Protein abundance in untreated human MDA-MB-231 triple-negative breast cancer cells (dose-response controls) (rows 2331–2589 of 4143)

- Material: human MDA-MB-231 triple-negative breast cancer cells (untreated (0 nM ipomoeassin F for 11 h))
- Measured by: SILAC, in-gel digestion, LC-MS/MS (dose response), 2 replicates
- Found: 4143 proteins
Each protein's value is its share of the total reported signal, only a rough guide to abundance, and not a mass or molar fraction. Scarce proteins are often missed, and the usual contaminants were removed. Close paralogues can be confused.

Large ribosomal subunit protein bL19m (MRPL19) [P49406]: 11 ppm; Ribosome quality control complex subunit NEMF (NEMF) [O60524]: 11 ppm; Large ribosomal subunit protein mL54 (MRPL54) [Q6P161]: 11 ppm; Phospholipid hydroperoxide glutathione peroxidase GPX4 (GPX4) [P36969]: 11 ppm; Ubiquitin-conjugating enzyme E2 H (UBE2H) [P62256]: 11 ppm; Signal peptidase complex catalytic subunit SEC11A (SEC11A) [P67812]: 11 ppm; NADH dehydrogenase [ubiquinone] 1 alpha subcomplex assembly factor 3 (NDUFAF3) [Q9BU61]: 11 ppm; Alanyl-tRNA editing protein Aarsd1 (AARSD1) [Q9BTE6]: 11 ppm; Methylthioribose-1-phosphate isomerase (MRI1) [Q9BV20]: 11 ppm; Ribosome biogenesis regulatory protein homolog (RRS1) [Q15050]: 11 ppm; ORM1-like protein 1 (ORMDL1/ORMDL2) [Q9P0S3]: 11 ppm; Sulfiredoxin-1 (SRXN1) [Q9BYN0]: 11 ppm; Protein disulfide-isomerase TMX3 (TMX3) [Q96JJ7]: 11 ppm.
Threonylcarbamoyl-AMP synthase (YRDC) [Q86U90]: 11 ppm; N-acetyltaurine hydrolase (PTER) [Q96BW5]: 11 ppm; SWI/SNF-related matrix-associated actin-dependent regulator of chromatin subfamily A member 4 (SMARCA4) [P51532]: 11 ppm; Transmembrane protein 214 (TMEM214) [Q6NUQ4]: 11 ppm; Mitochondrial disaggregase (CLPB) [Q9H078]: 11 ppm; Cytoplasmic 60S subunit biogenesis factor ZNF622 (ZNF622) [Q969S3]: 11 ppm; Protein phosphatase 1A (PPM1A) [P35813]: 11 ppm; Vesicle transport protein SEC20 (BNIP1) [Q12981]: 11 ppm; Ribosome-recycling factor, mitochondrial (MRRF) [Q96E11]: 11 ppm; N-myc-interactor (NMI) [Q13287]: 11 ppm; Cap-specific mRNA (nucleoside-2'-O-)-methyltransferase 1 (CMTR1) [Q8N1G2]: 11 ppm; ELMO domain-containing protein 2 (ELMOD2) [Q8IZ81]: 11 ppm; Rac GTPase-activating protein 1 (RACGAP1) [Q9H0H5]: 11 ppm.
Cullin-1 (CUL1) [Q13616]: 11 ppm; Neuroguidin (NGDN) [Q8NEJ9]: 11 ppm; SAP30-binding protein (SAP30BP) [Q9UHR5]: 11 ppm; Cytochrome c oxidase assembly factor 7 (COA7) [Q96BR5]: 11 ppm; Four and a half LIM domains protein 1 (FHL1) [Q13642]: 10 ppm; SPATS2-like protein (SPATS2L) [Q9NUQ6]: 10 ppm; Ribonucleases P/MRP protein subunit POP1 (POP1) [Q99575]: 10 ppm, detected in 1 of 2; Damage-control phosphatase ARMT1 (ARMT1) [Q9H993]: 10 ppm; 3-mercaptopyruvate sulfurtransferase (MPST) [P25325]: 10 ppm; Aladin (AAAS) [Q9NRG9]: 10 ppm; Mitochondrial import inner membrane translocase subunit Tim8 B (TIMM8B) [Q9Y5J9]: 10 ppm; UBX domain-containing protein 4 (UBXN4) [Q92575]: 10 ppm; Protein AAR2 homolog (AAR2) [Q9Y312]: 10 ppm.
DNA excision repair protein ERCC-6-like (ERCC6L) [Q2NKX8]: 10 ppm; Derlin-1 (DERL1) [Q9BUN8]: 10 ppm; Golgi SNAP receptor complex member 1 (GOSR1) [O95249]: 10 ppm; Ribosomal oxygenase 1 (RIOX1) [Q9H6W3]: 10 ppm; Rab11 family-interacting protein 5 (RAB11FIP5) [Q9BXF6]: 10 ppm; Glycogen synthase kinase-3 beta (GSK3B) [P49841]: 10 ppm; LIM domain-containing protein ajuba (AJUBA) [Q96IF1]: 10 ppm; AMP deaminase 2 (AMPD2) [Q01433]: 10 ppm; Pleiotropic regulator 1 (PLRG1) [O43660]: 10 ppm; Plasma membrane calcium-transporting ATPase 4 (ATP2B4) [P23634]: 10 ppm; NADH dehydrogenase [ubiquinone] flavoprotein 1, mitochondrial (NDUFV1) [P49821]: 10 ppm; Utrophin (UTRN) [P46939]: 10 ppm; Unconventional myosin-Ib (MYO1B) [O43795]: 10 ppm.
MORF4 family-associated protein 1 (MRFAP1) [Q9Y605]: 10 ppm; E3 ubiquitin-protein ligase BRE1A (RNF20) [Q5VTR2]: 10 ppm; Long-chain fatty acid transport protein 4 (SLC27A4) [Q6P1M0]: 10 ppm; NADH dehydrogenase [ubiquinone] 1 alpha subcomplex subunit 6 (NDUFA6) [P56556]: 10 ppm; Bcl-2 homologous antagonist/killer (BAK1) [Q16611]: 10 ppm; Casein kinase I isoform delta (CSNK1D/CSNK1E) [P48730]: 10 ppm; Glutathione S-transferase LANCL1 (LANCL1) [O43813]: 10 ppm; Ribosomal RNA processing protein 1 homolog B (RRP1B) [Q14684]: 10 ppm; Leucine-rich repeat-containing protein 57 (LRRC57) [Q8N9N7]: 10 ppm; Ribose-5-phosphate isomerase (RPIA) [P49247]: 10 ppm; Deoxyhypusine hydroxylase (DOHH) [Q9BU89]: 10 ppm; Antigen peptide transporter 1 (TAP1) [Q03518]: 10 ppm; NAD kinase 2, mitochondrial (NADK2) [Q4G0N4]: 10 ppm.
WD40 repeat-containing protein SMU1 (SMU1) [Q2TAY7]: 10 ppm; Protein transport protein Sec24D (SEC24D) [O94855]: 10 ppm; High affinity cationic amino acid transporter 1 (SLC7A1) [P30825]: 10 ppm; AP-1 complex subunit sigma-1A (AP1S1) [P61966]: 10 ppm; Ras-associated and pleckstrin homology domains-containing protein 1 (RAPH1) [Q70E73]: 10 ppm; Thioredoxin-related transmembrane protein 2 (TMX2) [Q9Y320]: 10 ppm; Ras-related protein R-Ras (RRAS) [P10301]: 10 ppm; Sarcoplasmic/endoplasmic reticulum calcium ATPase regulator ARLN (ARLN) [Q8WVX3]: 10 ppm; Ubiquinol-cytochrome c reductase complex assembly factor 2 (UQCC2) [Q9BRT2]: 10 ppm; Ubiquitin carboxyl-terminal hydrolase 24 (USP24) [Q9UPU5]: 10 ppm; Kinetochore protein Nuf2 (NUF2) [Q9BZD4]: 10 ppm; Peptidyl-prolyl cis-trans isomerase E (PPIE) [Q9UNP9]: 10 ppm; Aurora kinase B (AURKB) [Q96GD4]: 10 ppm.
Syntaxin-5 (STX5) [Q13190]: 10 ppm; Enolase-phosphatase E1 (ENOPH1) [Q9UHY7]: 10 ppm; Exosome complex component 10 (EXOSC10) [Q01780]: 10 ppm; Gephyrin (GPHN) [Q9NQX3]: 10 ppm; Dystonin (DST) [Q03001]: 10 ppm; Large ribosomal subunit protein mL66 (MRPS18A) [Q9NVS2]: 9.9 ppm; YTH domain-containing family protein 3 (YTHDF3) [Q7Z739]: 9.9 ppm; Protein misato homolog 1 (MSTO1) [Q9BUK6]: 9.9 ppm; Nucleobindin-2 (NUCB2) [P80303]: 9.9 ppm; Alpha-2-macroglobulin receptor-associated protein (LRPAP1) [P30533]: 9.9 ppm; Urokinase plasminogen activator surface receptor (PLAUR) [Q03405]: 9.9 ppm; Ethylmalonyl-CoA decarboxylase (ECHDC1) [Q9NTX5]: 9.9 ppm; Dual specificity protein phosphatase 12 (DUSP12) [Q9UNI6]: 9.8 ppm.
[F-actin]-monooxygenase MICAL2 (MICAL2) [O94851]: 9.8 ppm; Kinesin heavy chain isoform 5A (KIF5A) [Q12840]: 9.8 ppm; Charged multivesicular body protein 2b (CHMP2B) [Q9UQN3]: 9.8 ppm; Ribosomal biogenesis factor (RBIS) [Q8N0T1]: 9.8 ppm; Growth hormone-inducible transmembrane protein (GHITM) [Q9H3K2]: 9.8 ppm; PHD finger protein 6 (PHF6) [Q8IWS0]: 9.8 ppm; SWI/SNF-related matrix-associated actin-dependent regulator of chromatin subfamily D member 2 (SMARCD2) [Q92925]: 9.7 ppm; Proteolipid protein 2 (PLP2) [Q04941]: 9.7 ppm; DET1- and DDB1-associated protein 1 (DDA1) [Q9BW61]: 9.7 ppm; Negative elongation factor B (NELFB) [Q8WX92]: 9.7 ppm; Protein YIPF4 (YIPF4) [Q9BSR8]: 9.7 ppm; Histone-lysine N-methyltransferase SMYD3 (SMYD3) [Q9H7B4]: 9.7 ppm; WD repeat-containing protein 18 (WDR18) [Q9BV38]: 9.7 ppm.
Protein PRRC1 (PRRC1) [Q96M27]: 9.7 ppm; Kinesin-like protein KIF3B (KIF3B/KIF3C) [O15066]: 9.7 ppm; Ribosomal RNA-processing protein 7 homolog A (RRP7A) [Q9Y3A4]: 9.7 ppm; Phosphoribosyl pyrophosphate synthase-associated protein 1 (PRPSAP1) [Q14558]: 9.6 ppm; Serine hydrolase RBBP9 (RBBP9) [O75884]: 9.6 ppm; Costars family protein ABRACL (ABRACL) [Q9P1F3]: 9.6 ppm; Sciellin (SCEL) [O95171]: 9.6 ppm; Telomeric repeat-binding factor 2-interacting protein 1 (TERF2IP) [Q9NYB0]: 9.6 ppm; Protein PRRC2A (PRRC2A) [P48634]: 9.6 ppm; Importin-4 (IPO4) [Q8TEX9]: 9.6 ppm; Golgi phosphoprotein 3 (GOLPH3) [Q9H4A6]: 9.6 ppm; MORC family CW-type zinc finger protein 4 (MORC4) [Q8TE76]: 9.6 ppm; Sororin (CDCA5) [Q96FF9]: 9.6 ppm.
Nuclear cap-binding protein subunit 2 (NCBP2) [P52298]: 9.6 ppm; Adrenodoxin, mitochondrial (FDX1) [P10109]: 9.5 ppm; Protein HGH1 homolog (HGH1) [Q9BTY7]: 9.5 ppm; PIH1 domain-containing protein 1 (PIH1D1) [Q9NWS0]: 9.5 ppm; RNA 3'-terminal phosphate cyclase (RTCA) [O00442]: 9.5 ppm; Outer mitochondrial transmembrane helix translocase (ATAD1) [Q8NBU5]: 9.5 ppm; Nonsense-mediated mRNA decay factor SMG9 (SMG9) [Q9H0W8]: 9.5 ppm; Ribonuclease P protein subunit p30 (RPP30) [P78346]: 9.5 ppm; Large ribosomal subunit protein uL24m (MRPL24) [Q96A35]: 9.5 ppm; Mortality factor 4-like protein 1 (MORF4L1) [Q9UBU8]: 9.4 ppm; 60S ribosome subunit biogenesis protein NIP7 homolog (NIP7) [Q9Y221]: 9.4 ppm; DnaJ homolog subfamily C member 21 (DNAJC21) [Q5F1R6]: 9.4 ppm, detected in 1 of 2; 3-ketodihydrosphingosine reductase (KDSR) [Q06136]: 9.4 ppm, detected in 1 of 2.
High mobility group nucleosome-binding domain-containing protein 5 (HMGN5) [P82970]: 9.4 ppm; Tight junction protein 1 (TJP1) [Q07157]: 9.4 ppm; NADH dehydrogenase [ubiquinone] 1 beta subcomplex subunit 3 (NDUFB3) [O43676]: 9.4 ppm; E3 ubiquitin-protein ligase ZFP91 (ZFP91) [Q96JP5]: 9.4 ppm; 1-phosphatidylinositol 4,5-bisphosphate phosphodiesterase gamma-1 (PLCG1) [P19174]: 9.4 ppm; Superkiller complex protein 8 (SKIC8) [Q9GZS3]: 9.4 ppm; Phosphoribosyl pyrophosphate synthase-associated protein 2 (PRPSAP2) [O60256]: 9.4 ppm; Large ribosomal subunit protein mL50 (MRPL50) [Q8N5N7]: 9.3 ppm; Atlastin-2 (ATL2) [Q8NHH9]: 9.3 ppm; Mitotic-spindle organizing protein 2B (MZT2B/MZT2A) [Q6NZ67]: 9.3 ppm; Isochorismatase domain-containing protein 1 (ISOC1) [Q96CN7]: 9.3 ppm; Acetyl-coenzyme A synthetase, cytoplasmic (ACSS2) [Q9NR19]: 9.3 ppm; U3 small nucleolar ribonucleoprotein protein IMP4 (IMP4) [Q96G21]: 9.3 ppm.
Ubiquilin-4 (UBQLN4) [Q9NRR5]: 9.3 ppm; Syntaxin-4 (STX4) [Q12846]: 9.3 ppm; NF-kappa-B essential modulator (IKBKG) [Q9Y6K9]: 9.2 ppm; Protein PAT1 homolog 1 (PATL1) [Q86TB9]: 9.2 ppm; ATP-dependent RNA helicase DDX50 (DDX50) [Q9BQ39]: 9.2 ppm; Aspartate--tRNA ligase, mitochondrial (DARS2) [Q6PI48]: 9.2 ppm; Histone-arginine methyltransferase CARM1 (CARM1) [Q86X55]: 9.2 ppm; Dolichol-phosphate mannosyltransferase subunit 3 (DPM3) [Q9P2X0]: 9.2 ppm; WD repeat-containing protein 62 (WDR62) [O43379]: 9.2 ppm; COMM domain-containing protein 1 (COMMD1) [Q8N668]: 9.2 ppm; Rho GTPase-activating protein 18 (ARHGAP18) [Q8N392]: 9.2 ppm; Amyloid beta A4 precursor protein-binding family B member 1-interacting protein (APBB1IP) [Q7Z5R6]: 9.1 ppm; DCN1-like protein 5 (DCUN1D5) [Q9BTE7]: 9.1 ppm.
Signal transducing adapter molecule 2 (STAM2) [O75886]: 9.1 ppm; AP-1 complex subunit gamma-1 (AP1G1) [O43747]: 9.1 ppm; Transmembrane protein 126A (TMEM126A) [Q9H061]: 9.1 ppm; E3 ubiquitin-protein ligase ARIH2 (ARIH2) [O95376]: 9.1 ppm; Cyclic AMP-responsive element-binding protein 1 (CREB1) [P16220]: 9.1 ppm; AP-3 complex subunit delta-1 (AP3D1) [O14617]: 9 ppm; ATP-binding cassette sub-family D member 1 (ABCD1) [P33897]: 9 ppm; Cullin-3 (CUL3) [Q13618]: 9 ppm; Cytosolic Fe-S cluster assembly factor NUBP1 (NUBP1) [P53384]: 9 ppm; Delta(24)-sterol reductase (DHCR24) [Q15392]: 9 ppm; Breast cancer anti-estrogen resistance protein 1 (BCAR1) [P56945]: 9 ppm; Protein RRP5 homolog (PDCD11) [Q14690]: 9 ppm, detected in 1 of 2; Focal adhesion kinase 1 (PTK2) [Q05397]: 9 ppm.
Transportin-2 (TNPO2) [O14787]: 9 ppm; Methylmalonate-semialdehyde/malonate-semialdehyde dehydrogenase [acylating], mitochondrial (ALDH6A1) [Q02252]: 9 ppm; LIM domain-containing protein 1 (LIMD1) [Q9UGP4]: 9 ppm; Protein FRG1 (FRG1) [Q14331]: 9 ppm; Serine/threonine-protein phosphatase 4 regulatory subunit 1 (PPP4R1) [Q8TF05]: 8.9 ppm; Golgi-associated PDZ and coiled-coil motif-containing protein (GOPC) [Q9HD26]: 8.9 ppm; Centromere-associated protein E (CENPE) [Q02224]: 8.9 ppm, detected in 1 of 2; Cullin-5 (CUL5) [Q93034]: 8.9 ppm; Elongation factor Ts, mitochondrial (TSFM) [P43897]: 8.9 ppm; H/ACA ribonucleoprotein complex subunit 3 (NOP10) [Q9NPE3]: 8.9 ppm; Glycogenin-1 (GYG1) [P46976]: 8.9 ppm; Serine/threonine-protein phosphatase 2A 56 kDa regulatory subunit epsilon isoform (PPP2R5E) [Q16537]: 8.9 ppm; Protein kinase C-binding protein NELL1 (NELL1) [Q92832]: 8.9 ppm.
GTPase NRas (NRAS) [P01111]: 8.9 ppm; Exportin-7 (XPO7) [Q9UIA9]: 8.9 ppm; COMM domain-containing protein 5 (COMMD5) [Q9GZQ3]: 8.9 ppm; NADH dehydrogenase [ubiquinone] 1 beta subcomplex subunit 6 (NDUFB6) [O95139]: 8.8 ppm; Acyl-CoA 6-desaturase (FADS2) [O95864]: 8.8 ppm; RNA-binding motif, single-stranded-interacting protein 1 (RBMS1/RBMS3) [P29558]: 8.8 ppm; Rab3 GTPase-activating protein non-catalytic subunit (RAB3GAP2) [Q9H2M9]: 8.8 ppm; Engulfment and cell motility protein 2 (ELMO2) [Q96JJ3]: 8.8 ppm; Disks large-associated protein 5 (DLGAP5) [Q15398]: 8.8 ppm; E3 ubiquitin-protein ligase CHIP (STUB1) [Q9UNE7]: 8.7 ppm; Serine/arginine repetitive matrix protein 1 (SRRM1) [Q8IYB3]: 8.7 ppm; RNA-binding protein 15 (RBM15) [Q96T37]: 8.7 ppm; Fructose-1,6-bisphosphatase 1 (FBP1) [P09467]: 8.7 ppm.
DNA-directed RNA polymerase II subunit RPB4 (POLR2D) [O15514]: 8.7 ppm; Glycerol-3-phosphate dehydrogenase 1-like protein (GPD1L) [Q8N335]: 8.7 ppm; DNA-directed RNA polymerases I and III subunit RPAC2 (POLR1D) [P0DPB6]: 8.7 ppm; E3 ubiquitin-protein ligase PPP1R11 (PPP1R11) [O60927]: 8.7 ppm; Trafficking protein particle complex subunit 4 (TRAPPC4) [Q9Y296]: 8.6 ppm; Cilia- and flagella-associated protein 20 (CFAP20) [Q9Y6A4]: 8.6 ppm; Vesicle transport protein GOT1B (GOLT1B) [Q9Y3E0]: 8.6 ppm; Nucleolar GTP-binding protein 2 (GNL2) [Q13823]: 8.6 ppm; Large ribosomal subunit protein mL41 (MRPL41) [Q8IXM3]: 8.6 ppm; DNA polymerase epsilon subunit 4 (POLE4) [Q9NR33]: 8.6 ppm; Translation machinery-associated protein 16 (TMA16) [Q96EY4]: 8.6 ppm; WD repeat-containing protein 11 (WDR11) [Q9BZH6]: 8.6 ppm; Regulator of microtubule dynamics protein 3 (RMDN3) [Q96TC7]: 8.6 ppm.
Magnesium-dependent phosphatase 1 (MDP1) [Q86V88]: 8.6 ppm; Lysozyme C (LYZ) [P61626]: 8.6 ppm; Peroxisomal biogenesis factor 19 (PEX19) [P40855]: 8.6 ppm; N-alpha-acetyltransferase 25, NatB auxiliary subunit (NAA25) [Q14CX7]: 8.6 ppm; Cell division cycle protein 27 homolog (CDC27) [P30260]: 8.6 ppm; MTOR-associated protein MEAK7 (MEAK7) [Q6P9B6]: 8.6 ppm; NAD-dependent malic enzyme, mitochondrial (ME2) [P23368]: 8.6 ppm; Serine/threonine-protein kinase 38 (STK38) [Q15208]: 8.6 ppm; DNA-directed RNA polymerase I subunit RPA49 (POLR1E) [Q9GZS1]: 8.5 ppm; Nucleoside diphosphate kinase homolog 7 (NME7) [Q9Y5B8]: 8.5 ppm; La-related protein 7 (LARP7) [Q4G0J3]: 8.5 ppm; LIM and cysteine-rich domains protein 1 (LMCD1) [Q9NZU5]: 8.4 ppm; Tyrosine-protein phosphatase non-receptor type 23 (PTPN23) [Q9H3S7]: 8.4 ppm.
RNA guanine-N7 methyltransferase activating subunit (RAMAC/RAMACL) [Q9BTL3]: 8.4 ppm; Leucine-rich repeat flightless-interacting protein 2 (LRRFIP2) [Q9Y608]: 8.4 ppm; Putative hydroxypyruvate isomerase (HYI) [Q5T013]: 8.4 ppm; Zinc phosphodiesterase ELAC protein 2 (ELAC2) [Q9BQ52]: 8.4 ppm; Syntaxin-8 (STX8) [Q9UNK0]: 8.4 ppm; Copper chaperone for superoxide dismutase (CCS) [O14618]: 8.4 ppm; Leucine zipper transcription factor-like protein 1 (LZTFL1) [Q9NQ48]: 8.4 ppm; Lanosterol 14-alpha demethylase (CYP51A1) [Q16850]: 8.4 ppm; U3 small nucleolar RNA-associated protein NOL7 (NOL7) [Q9UMY1]: 8.3 ppm; Geminin (GMNN) [O75496]: 8.3 ppm; Protein MAK16 homolog (MAK16) [Q9BXY0]: 8.3 ppm; Beta-arrestin-1 (ARRB1) [P49407]: 8.3 ppm; Tripartite motif-containing protein 26 (TRIM26) [Q12899]: 8.3 ppm.
Synaptojanin-2-binding protein (SYNJ2BP) [P57105]: 8.3 ppm; tRNA (guanine(26)-N(2))-dimethyltransferase (TRMT1) [Q9NXH9]: 8.3 ppm; Dysferlin (DYSF) [O75923]: 8.3 ppm; Neuropilin-1 (NRP1) [O14786]: 8.3 ppm; Large ribosomal subunit protein mL45 (MRPL45) [Q9BRJ2]: 8.3 ppm; Protein tyrosine phosphatase type IVA 2 (PTP4A2) [Q12974]: 8.2 ppm; Synaptobrevin homolog YKT6 (YKT6) [O15498]: 8.2 ppm; Serine/threonine-protein phosphatase 4 regulatory subunit 3A (PPP4R3A) [Q6IN85]: 8.2 ppm; RNA-binding protein 42 (RBM42) [Q9BTD8]: 8.2 ppm; Short/branched chain specific acyl-CoA dehydrogenase, mitochondrial (ACADSB) [P45954]: 8.2 ppm; Dual specificity mitogen-activated protein kinase kinase 3 (MAP2K3) [P46734]: 8.2 ppm; BTB/POZ domain-containing protein KCTD12 (KCTD12) [Q96CX2]: 8.2 ppm; Serine/threonine-protein phosphatase 1 regulatory subunit 10 (PPP1R10) [Q96QC0]: 8.2 ppm.
Uncharacterized protein KIAA1143 (KIAA1143) [Q96AT1]: 8.2 ppm; Erbin (ERBIN) [Q96RT1]: 8.2 ppm; RNA polymerase II-associated protein 3 (RPAP3) [Q9H6T3]: 8.2 ppm; N-acylneuraminate cytidylyltransferase (CMAS) [Q8NFW8]: 8.1 ppm; Ubiquitin domain-containing protein UBFD1 (UBFD1) [O14562]: 8.1 ppm; Large ribosomal subunit protein uL10m (MRPL10) [Q7Z7H8]: 8.1 ppm; Synapse-associated protein 1 (SYAP1) [Q96A49]: 8.1 ppm; Estrogen receptor (ESR1) [P03372]: 8.1 ppm; Tetratricopeptide repeat protein 38 (TTC38) [Q5R3I4]: 8.1 ppm; LysM and putative peptidoglycan-binding domain-containing protein 2 (LYSMD2) [Q8IV50]: 8.1 ppm; Histone H2AX (H2AX/H2AC21/H2AC1) [P16104]: 8.1 ppm; Craniofacial development protein 1 (CFDP1) [Q9UEE9]: 8.1 ppm.